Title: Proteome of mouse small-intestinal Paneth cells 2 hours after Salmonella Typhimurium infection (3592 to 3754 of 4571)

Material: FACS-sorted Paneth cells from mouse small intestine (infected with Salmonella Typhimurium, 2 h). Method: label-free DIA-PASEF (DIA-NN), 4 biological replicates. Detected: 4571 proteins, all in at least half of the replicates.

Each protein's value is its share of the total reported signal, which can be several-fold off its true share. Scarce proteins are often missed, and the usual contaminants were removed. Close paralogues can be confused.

{"gene": "Reep4", "protein_id": "Q8K072", "name": "Receptor expression-enhancing protein 4", "amount (ppm)": 14}
{"gene": "Lgals3", "protein_id": "P16110", "name": "Galectin-3", "amount (ppm)": 14}
{"gene": "Trappc4", "protein_id": "Q9ES56", "name": "Trafficking protein particle complex subunit 4", "amount (ppm)": 14}
{"gene": "Eed", "protein_id": "Q921E6", "name": "Polycomb protein EED", "amount (ppm)": 14}
{"gene": "Trafd1", "protein_id": "Q3UDK1", "name": "TRAF-type zinc finger domain-containing protein 1", "amount (ppm)": 14}
{"gene": "Vrk3", "protein_id": "Q8K3G5", "name": "Serine/threonine-protein kinase VRK3", "amount (ppm)": 14}
{"gene": "Rnf121", "protein_id": "Q8R1Z9", "name": "E3 ubiquitin ligase Rnf121", "amount (ppm)": 14}
{"gene": "Dpyd", "protein_id": "Q8CHR6", "name": "Dihydropyrimidine dehydrogenase [NADP(+)]", "amount (ppm)": 14}
{"gene": "Ints2", "protein_id": "Q80UK8", "name": "Integrator complex subunit 2", "amount (ppm)": 14}
{"gene": "Elp5", "protein_id": "Q99L85", "name": "Elongator complex protein 5", "amount (ppm)": 14}
{"gene": "Tp53bp1", "protein_id": "P70399", "name": "TP53-binding protein 1", "amount (ppm)": 14}
{"gene": "Mtif2", "protein_id": "Q91YJ5", "name": "Translation initiation factor IF-2, mitochondrial", "amount (ppm)": 14}
{"gene": "Strip1", "protein_id": "Q8C079", "name": "Striatin-interacting protein 1", "amount (ppm)": 14}
{"gene": "Sco1", "protein_id": "Q5SUC9", "name": "Protein SCO1 homolog, mitochondrial", "amount (ppm)": 14}
{"gene": "Dcaf1", "protein_id": "Q80TR8", "name": "DDB1- and CUL4-associated factor 1", "amount (ppm)": 14}
{"gene": "Pelp1", "protein_id": "Q9DBD5", "name": "Proline-, glutamic acid- and leucine-rich protein 1", "amount (ppm)": 14}
{"gene": "Rictor", "protein_id": "Q6QI06", "name": "Rapamycin-insensitive companion of mTOR", "amount (ppm)": 14}
{"gene": "Mettl13", "protein_id": "Q91YR5", "name": "eEF1A lysine and N-terminal methyltransferase", "amount (ppm)": 14}
{"gene": "Ptpn12", "protein_id": "P35831", "name": "Tyrosine-protein phosphatase non-receptor type 12", "amount (ppm)": 14}
{"gene": "Mrps2", "protein_id": "Q924T2", "name": "Small ribosomal subunit protein uS2m", "amount (ppm)": 14}
{"gene": "Parp9", "protein_id": "Q8CAS9", "name": "Protein mono-ADP-ribosyltransferase PARP9", "amount (ppm)": 14}
{"gene": "Znf706", "protein_id": "Q9D115", "name": "Zinc finger protein 706", "amount (ppm)": 14}
{"gene": "Ptpn9", "protein_id": "O35239", "name": "Tyrosine-protein phosphatase non-receptor type 9", "amount (ppm)": 14}
{"gene": "Fkbp5", "protein_id": "Q64378", "name": "Peptidyl-prolyl cis-trans isomerase FKBP5", "amount (ppm)": 13}
{"gene": "Zyx", "protein_id": "Q62523", "name": "Zyxin", "amount (ppm)": 13}
{"gene": "Slc17a9", "protein_id": "Q8VCL5", "name": "Voltage-gated purine nucleotide uniporter SLC17A9", "amount (ppm)": 13}
{"gene": "Sdr39u1", "protein_id": "Q5M8N4", "name": "Epimerase family protein SDR39U1", "amount (ppm)": 13}
{"gene": "Scamp5", "protein_id": "Q9JKD3", "name": "Secretory carrier-associated membrane protein 5", "amount (ppm)": 13}
{"gene": "Rnf40", "protein_id": "Q3U319", "name": "E3 ubiquitin-protein ligase BRE1B", "amount (ppm)": 13}
{"gene": "Itga3", "protein_id": "Q62470", "name": "Integrin alpha-3", "amount (ppm)": 13}
{"gene": "Toe1", "protein_id": "Q9D2E2", "name": "Target of EGR1 protein 1", "amount (ppm)": 13}
{"gene": "Clpb", "protein_id": "Q60649", "name": "Mitochondrial disaggregase", "amount (ppm)": 13}
{"gene": "Zng1", "protein_id": "Q8VEH6", "name": "Zinc-regulated GTPase metalloprotein activator 1", "amount (ppm)": 13}
{"gene": "Gvin1", "protein_id": "Q80SU7", "name": "Interferon-induced very large GTPase 1", "amount (ppm)": 13}
{"gene": "Dtx3l", "protein_id": "Q3UIR3", "name": "E3 ubiquitin-protein ligase DTX3L", "amount (ppm)": 13}
{"gene": "Prkci", "protein_id": "Q62074", "name": "Protein kinase C iota type", "amount (ppm)": 13}
{"gene": "Hspb8", "protein_id": "Q9JK92", "name": "Heat shock protein beta-8", "amount (ppm)": 13}
{"gene": "Kyat3", "protein_id": "Q71RI9", "name": "Kynurenine--oxoglutarate transaminase 3", "amount (ppm)": 13}
{"gene": "Pisd", "protein_id": "Q8BSF4", "name": "Phosphatidylserine decarboxylase proenzyme, mitochondrial", "amount (ppm)": 13}
{"gene": "Vgll4", "protein_id": "Q80V24", "name": "Transcription cofactor vestigial-like protein 4", "amount (ppm)": 13}
{"gene": "Coa7", "protein_id": "Q921H9", "name": "Cytochrome c oxidase assembly factor 7", "amount (ppm)": 13}
{"gene": "Usp48", "protein_id": "Q3V0C5", "name": "Ubiquitin carboxyl-terminal hydrolase 48", "amount (ppm)": 13}
{"gene": "Lpgat1", "protein_id": "Q91YX5", "name": "Acyl-CoA:lysophosphatidylglycerol acyltransferase 1", "amount (ppm)": 13}
{"gene": "Smad1", "protein_id": "P70340", "name": "Mothers against decapentaplegic homolog 1", "amount (ppm)": 13}
{"gene": "Gnl3l", "protein_id": "Q6PGG6", "name": "Guanine nucleotide-binding protein-like 3-like protein", "amount (ppm)": 13}
{"gene": "Bmp2k", "protein_id": "Q91Z96", "name": "BMP-2-inducible protein kinase", "amount (ppm)": 13}
{"gene": "Slfn9", "protein_id": "B1ARD6", "name": "Schlafen family member 9", "amount (ppm)": 13}
{"gene": "Ppp2r5c", "protein_id": "Q60996", "name": "Serine/threonine-protein phosphatase 2A 56 kDa regulatory subunit gamma isoform", "amount (ppm)": 13}
{"gene": "Agk", "protein_id": "Q9ESW4", "name": "Acylglycerol kinase, mitochondrial", "amount (ppm)": 13}
{"gene": "Sik3", "protein_id": "Q6P4S6", "name": "Serine/threonine-protein kinase SIK3", "amount (ppm)": 13}
{"gene": "Foxp1", "protein_id": "P58462", "name": "Forkhead box protein P1", "amount (ppm)": 13}
{"gene": "Fam83b", "protein_id": "Q0VBM2", "name": "Protein FAM83B", "amount (ppm)": 13}
{"gene": "Znf830", "protein_id": "Q8R1N0", "name": "Zinc finger protein 830", "amount (ppm)": 13}
{"gene": "Mrpl3", "protein_id": "Q99N95", "name": "Large ribosomal subunit protein uL3m", "amount (ppm)": 13}
{"gene": "Uck2", "protein_id": "Q99PM9", "name": "Uridine-cytidine kinase 2", "amount (ppm)": 13}
{"gene": "Vps33b", "protein_id": "P59016", "name": "Vacuolar protein sorting-associated protein 33B", "amount (ppm)": 13}
{"gene": "Ppil3", "protein_id": "Q9D6L8", "name": "Peptidyl-prolyl cis-trans isomerase-like 3", "amount (ppm)": 13}
{"gene": "Psmg3", "protein_id": "Q9CZH3", "name": "Proteasome assembly chaperone 3", "amount (ppm)": 13}
{"gene": "Znf22", "protein_id": "Q9ERU3", "name": "Zinc finger protein 22", "amount (ppm)": 13}
{"gene": "Serinc3", "protein_id": "Q9QZI9", "name": "Serine incorporator 3", "amount (ppm)": 13}
{"gene": "Abhd13", "protein_id": "Q80UX8", "name": "Protein ABHD13", "amount (ppm)": 13}
{"gene": "Map2k7", "protein_id": "Q8CE90", "name": "Dual specificity mitogen-activated protein kinase kinase 7", "amount (ppm)": 13}
{"gene": "Slu7", "protein_id": "Q8BHJ9", "name": "Pre-mRNA-splicing factor SLU7", "amount (ppm)": 13}
{"gene": "Hsd11b2", "protein_id": "P51661", "name": "11-beta-hydroxysteroid dehydrogenase type 2", "amount (ppm)": 13}
{"gene": "Fdft1", "protein_id": "P53798", "name": "Squalene synthase", "amount (ppm)": 13}
{"gene": "Casz1", "protein_id": "Q9CWL2", "name": "Zinc finger protein castor homolog 1", "amount (ppm)": 13}
{"gene": "Foxp4", "protein_id": "Q9DBY0", "name": "Forkhead box protein P4", "amount (ppm)": 13}
{"gene": "Alg14", "protein_id": "Q9D081", "name": "UDP-N-acetylglucosamine transferase subunit ALG14", "amount (ppm)": 13}
{"gene": "Styk1", "protein_id": "Q6J9G1", "name": "Tyrosine-protein kinase STYK1", "amount (ppm)": 13}
{"gene": "Ctsl", "protein_id": "P06797", "name": "Procathepsin L", "amount (ppm)": 13}
{"gene": "Slx9", "protein_id": "P58468", "name": "Ribosome biogenesis protein SLX9 homolog", "amount (ppm)": 13}
{"gene": "Cdc42bpg", "protein_id": "Q80UW5", "name": "Serine/threonine-protein kinase MRCK gamma", "amount (ppm)": 13}
{"gene": "Maz", "protein_id": "P56671", "name": "Myc-associated zinc finger protein", "amount (ppm)": 13}
{"gene": "Lyrm4", "protein_id": "Q8K215", "name": "LYR motif-containing protein 4", "amount (ppm)": 13}
{"gene": "Tex264", "protein_id": "E9Q137", "name": "Testis-expressed protein 264 homolog", "amount (ppm)": 13}
{"gene": "Nkrf", "protein_id": "Q8BY02", "name": "NF-kappa-B-repressing factor", "amount (ppm)": 13}
{"gene": "Ptprk", "protein_id": "P35822", "name": "Receptor-type tyrosine-protein phosphatase kappa", "amount (ppm)": 13}
{"gene": "Hgh1", "protein_id": "Q8C3I8", "name": "Protein HGH1 homolog", "amount (ppm)": 13}
{"gene": "Ccdc51", "protein_id": "Q3URS9", "name": "Mitochondrial potassium channel", "amount (ppm)": 13}
{"gene": "Rabgef1", "protein_id": "Q9JM13", "name": "Rab5 GDP/GTP exchange factor", "amount (ppm)": 13}
{"gene": "Ccdc167", "protein_id": "Q9D162", "name": "Coiled-coil domain-containing protein 167", "amount (ppm)": 13}
{"gene": "Arg2", "protein_id": "O08691", "name": "Arginase-2, mitochondrial", "amount (ppm)": 13}
{"gene": "Ptpn23", "protein_id": "Q6PB44", "name": "Tyrosine-protein phosphatase non-receptor type 23", "amount (ppm)": 13}
{"gene": "Msmo1", "protein_id": "Q9CRA4", "name": "Methylsterol monooxygenase 1", "amount (ppm)": 13}
{"gene": "Aifm2", "protein_id": "Q8BUE4", "name": "Ferroptosis suppressor protein 1", "amount (ppm)": 13}
{"gene": "Ndufaf7", "protein_id": "Q9CWG8", "name": "Protein arginine methyltransferase NDUFAF7, mitochondrial", "amount (ppm)": 13}
{"gene": "Rchy1", "protein_id": "Q9CR50", "name": "RING finger and CHY zinc finger domain-containing protein 1", "amount (ppm)": 13}
{"gene": "Ddx50", "protein_id": "Q99MJ9", "name": "ATP-dependent RNA helicase DDX50", "amount (ppm)": 13}
{"gene": "Coq8a", "protein_id": "Q60936", "name": "Atypical kinase COQ8A, mitochondrial", "amount (ppm)": 13}
{"gene": "Heatr5b", "protein_id": "Q8C547", "name": "HEAT repeat-containing protein 5B", "amount (ppm)": 13}
{"gene": "Rap1gds1", "protein_id": "E9Q912", "name": "Rap1 GTPase-GDP dissociation stimulator 1", "amount (ppm)": 13}
{"gene": "Myadm", "protein_id": "O35682", "name": "Myeloid-associated differentiation marker", "amount (ppm)": 13}
{"gene": "Ddx20", "protein_id": "Q9JJY4", "name": "Probable ATP-dependent RNA helicase DDX20", "amount (ppm)": 13}
{"gene": "Brd2", "protein_id": "Q7JJ13", "name": "Bromodomain-containing protein 2", "amount (ppm)": 13}
{"gene": "Sfxn3", "protein_id": "Q91V61", "name": "Sideroflexin-3", "amount (ppm)": 13}
{"gene": "Rnft1", "protein_id": "Q9DCN7", "name": "E3 ubiquitin-protein ligase RNFT1", "amount (ppm)": 13}
{"gene": "Polr1g", "protein_id": "Q76KJ5", "name": "DNA-directed RNA polymerase I subunit RPA34", "amount (ppm)": 13}
{"gene": "Bacc1", "protein_id": "Q9DCT6", "name": "BPTF-associated chromatin complex component 1", "amount (ppm)": 13}
{"gene": "Wnk1", "protein_id": "P83741", "name": "Serine/threonine-protein kinase WNK1", "amount (ppm)": 13}
{"gene": "Ces2a", "protein_id": "Q8QZR3", "name": "Pyrethroid hydrolase Ces2a", "amount (ppm)": 13}
{"gene": "Degs2", "protein_id": "Q8R2F2", "name": "Sphingolipid delta(4)-desaturase/C4-monooxygenase DES2", "amount (ppm)": 13}
{"gene": "Heatr3", "protein_id": "Q8BQM4", "name": "HEAT repeat-containing protein 3", "amount (ppm)": 13}
{"gene": "Nfkb2", "protein_id": "Q9WTK5", "name": "Nuclear factor NF-kappa-B p100 subunit", "amount (ppm)": 13}
{"gene": "Rprd2", "protein_id": "Q6NXI6", "name": "Regulation of nuclear pre-mRNA domain-containing protein 2", "amount (ppm)": 13}
{"gene": "Pik3c3", "protein_id": "Q6PF93", "name": "Phosphatidylinositol 3-kinase catalytic subunit type 3", "amount (ppm)": 12}
{"gene": "Fntb", "protein_id": "Q8K2I1", "name": "Protein farnesyltransferase subunit beta", "amount (ppm)": 12}
{"gene": "Cyp2b9", "protein_id": "P12790", "name": "Cytochrome P450 2B9", "amount (ppm)": 12}
{"gene": "Ercc3", "protein_id": "P49135", "name": "General transcription and DNA repair factor IIH helicase/translocase subunit XPB", "amount (ppm)": 12}
{"gene": "Sh3glb2", "protein_id": "Q8R3V5", "name": "Endophilin-B2", "amount (ppm)": 12}
{"gene": "Mbd3", "protein_id": "Q9Z2D8", "name": "Methyl-CpG-binding domain protein 3", "amount (ppm)": 12}
{"gene": "Nfatc2", "protein_id": "Q60591", "name": "Nuclear factor of activated T-cells, cytoplasmic 2", "amount (ppm)": 12}
{"gene": "Mre11", "protein_id": "Q61216", "name": "Double-strand break repair protein MRE11", "amount (ppm)": 12}
{"gene": "Micall2", "protein_id": "Q3TN34", "name": "MICAL-like protein 2", "amount (ppm)": 12}
{"gene": "Snap47", "protein_id": "Q8R570", "name": "Synaptosomal-associated protein 47", "amount (ppm)": 12}
{"gene": "Mfn2", "protein_id": "Q80U63", "name": "Mitofusin-2", "amount (ppm)": 12}
{"gene": "Rrp1b", "protein_id": "Q91YK2", "name": "Ribosomal RNA processing protein 1 homolog B", "amount (ppm)": 12}
{"gene": "Mical1", "protein_id": "Q8VDP3", "name": "[F-actin]-monooxygenase MICAL1", "amount (ppm)": 12}
{"gene": "Ints5", "protein_id": "Q8CHT3", "name": "Integrator complex subunit 5", "amount (ppm)": 12}
{"gene": "Sumf1", "protein_id": "Q8R0F3", "name": "Formylglycine-generating enzyme", "amount (ppm)": 12}
{"gene": "Tmem106b", "protein_id": "Q80X71", "name": "Transmembrane protein 106B", "amount (ppm)": 12}
{"gene": "Fyco1", "protein_id": "Q8VDC1", "name": "FYVE and coiled-coil domain-containing protein 1", "amount (ppm)": 12}
{"gene": "Utp6", "protein_id": "Q8VCY6", "name": "U3 small nucleolar RNA-associated protein 6 homolog", "amount (ppm)": 12}
{"gene": "Msto1", "protein_id": "Q2YDW2", "name": "Protein misato homolog 1", "amount (ppm)": 12}
{"gene": "Pkp1", "protein_id": "P97350", "name": "Plakophilin-1", "amount (ppm)": 12}
{"gene": "Pla2g4a", "protein_id": "P47713", "name": "Cytosolic phospholipase A2", "amount (ppm)": 12}
{"gene": "Afg3l1", "protein_id": "Q920A7", "name": "Mitochondrial inner membrane m-AAA protease component AFG3L1", "amount (ppm)": 12}
{"gene": "Mrpl17", "protein_id": "Q9D8P4", "name": "Large ribosomal subunit protein bL17m", "amount (ppm)": 12}
{"gene": "Htatip2", "protein_id": "Q9Z2G9", "name": "Protein HTATIP2", "amount (ppm)": 12}
{"gene": "Aldh1a1", "protein_id": "P24549", "name": "Aldehyde dehydrogenase 1A1", "amount (ppm)": 12}
{"gene": "Ptges2", "protein_id": "Q8BWM0", "name": "Prostaglandin E synthase 2", "amount (ppm)": 12}
{"gene": "Zdhhc5", "protein_id": "Q8VDZ4", "name": "Palmitoyltransferase ZDHHC5", "amount (ppm)": 12}
{"gene": "Ppat", "protein_id": "Q8CIH9", "name": "Amidophosphoribosyltransferase", "amount (ppm)": 12}
{"gene": "Arhgap17", "protein_id": "Q3UIA2", "name": "Rho GTPase-activating protein 17", "amount (ppm)": 12}
{"gene": "Mrps14", "protein_id": "Q9CR88", "name": "Small ribosomal subunit protein uS14m", "amount (ppm)": 12}
{"gene": "Rbck1", "protein_id": "Q9WUB0", "name": "RanBP-type and C3HC4-type zinc finger-containing protein 1", "amount (ppm)": 12}
{"gene": "Rpf1", "protein_id": "Q7TND5", "name": "Ribosome production factor 1", "amount (ppm)": 12}
{"gene": "P06330", "protein_id": "P06330", "name": "Ig heavy chain V region AC38 205.12", "amount (ppm)": 12}
{"gene": "Qrsl1", "protein_id": "Q9CZN8", "name": "Glutamyl-tRNA(Gln) amidotransferase subunit A, mitochondrial", "amount (ppm)": 12}
{"gene": "Hmgcs2", "protein_id": "P54869", "name": "Hydroxymethylglutaryl-CoA synthase, mitochondrial", "amount (ppm)": 12}
{"gene": "Golim4", "protein_id": "Q8BXA1", "name": "Golgi integral membrane protein 4", "amount (ppm)": 12}
{"gene": "Scg2", "protein_id": "Q03517", "name": "Secretogranin-2", "amount (ppm)": 12}
{"gene": "Tmem223", "protein_id": "Q9CQE2", "name": "Transmembrane protein 223", "amount (ppm)": 12}
{"gene": "Dock5", "protein_id": "B2RY04", "name": "Dedicator of cytokinesis protein 5", "amount (ppm)": 12}
{"gene": "Mcm3ap", "protein_id": "Q9WUU9", "name": "Germinal-center associated nuclear protein", "amount (ppm)": 12}
{"gene": "Exog", "protein_id": "Q8C163", "name": "Nuclease EXOG, mitochondrial", "amount (ppm)": 12}
{"gene": "Atp7a", "protein_id": "Q64430", "name": "Copper-transporting ATPase 1", "amount (ppm)": 12}
{"gene": "Arhgap21", "protein_id": "Q6DFV3", "name": "Rho GTPase-activating protein 21", "amount (ppm)": 12}
{"gene": "Rrm1", "protein_id": "P07742", "name": "Ribonucleoside-diphosphate reductase large subunit", "amount (ppm)": 12}
{"gene": "Poglut1", "protein_id": "Q8BYB9", "name": "Protein O-glucosyltransferase 1", "amount (ppm)": 12}
{"gene": "Cpeb2", "protein_id": "Q812E0", "name": "Cytoplasmic polyadenylation element-binding protein 2", "amount (ppm)": 12}
{"gene": "Trim16", "protein_id": "Q99PP9", "name": "Tripartite motif-containing protein 16", "amount (ppm)": 12}
{"gene": "Coq7", "protein_id": "P97478", "name": "NADPH-dependent 3-demethoxyubiquinone 3-hydroxylase, mitochondrial", "amount (ppm)": 12}
{"gene": "Hsd3b7", "protein_id": "Q9EQC1", "name": "3 beta-hydroxysteroid dehydrogenase type 7", "amount (ppm)": 12}
{"gene": "Lmcd1", "protein_id": "Q8VEE1", "name": "LIM and cysteine-rich domains protein 1", "amount (ppm)": 12}
{"gene": "Acap2", "protein_id": "Q6ZQK5", "name": "Arf-GAP with coiled-coil, ANK repeat and PH domain-containing protein 2", "amount (ppm)": 12}
{"gene": "Mrpl4", "protein_id": "Q9DCU6", "name": "Large ribosomal subunit protein uL4m", "amount (ppm)": 12}
{"gene": "Slc4a2", "protein_id": "P13808", "name": "Anion exchange protein 2", "amount (ppm)": 12}
{"gene": "Ranbp10", "protein_id": "Q6VN19", "name": "Ran-binding protein 10", "amount (ppm)": 12}
{"gene": "Tbc1d10a", "protein_id": "P58802", "name": "TBC1 domain family member 10A", "amount (ppm)": 12}
{"gene": "Mrpl40", "protein_id": "Q9Z2Q5", "name": "Large ribosomal subunit protein mL40", "amount (ppm)": 12}
{"gene": "Cnot10", "protein_id": "Q8BH15", "name": "CCR4-NOT transcription complex subunit 10", "amount (ppm)": 12}
{"gene": "Herc4", "protein_id": "Q6PAV2", "name": "Probable E3 ubiquitin-protein ligase HERC4", "amount (ppm)": 12}
{"gene": "Sqle", "protein_id": "P52019", "name": "Squalene monooxygenase", "amount (ppm)": 12}